## Amuc_1409, Uncharacterized protein in Akkermansia muciniphila [B2UKV9]

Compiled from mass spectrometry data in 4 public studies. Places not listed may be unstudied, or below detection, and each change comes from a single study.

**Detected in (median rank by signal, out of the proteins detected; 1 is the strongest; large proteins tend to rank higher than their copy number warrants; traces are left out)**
cultured cells [rank 140 of 950 (2 studies, 140 to 150)]
feces (Mus musculus with Bacteroides caecimuris with Akkermansia muciniphila) [rank 800 of 3900 (1 study)]

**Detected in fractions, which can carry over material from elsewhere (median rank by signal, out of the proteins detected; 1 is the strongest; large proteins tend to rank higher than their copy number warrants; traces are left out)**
cultured cells, EV-free supernatant [rank 61 of 1000 (1 study)]

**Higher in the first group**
feces of gnotobiotic mice colonized with Bacteroides caecimuris; added Akkermansia muciniphila vs Bacteroides caecimuris alone, in control mice: quantified only in wild type, +Akkermansia (n=6)
feces of gnotobiotic mice colonized with Bacteroides caecimuris; added Akkermansia muciniphila vs Bacteroides caecimuris alone, in Hsp60-deleted mice: quantified only in Hsp60 deletion, +Akkermansia (n=6)

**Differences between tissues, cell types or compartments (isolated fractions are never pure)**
secreted fractions of Akkermansia muciniphila culture medium; extracellular vesicles vs EV-free supernatant: 12x lower (n=3)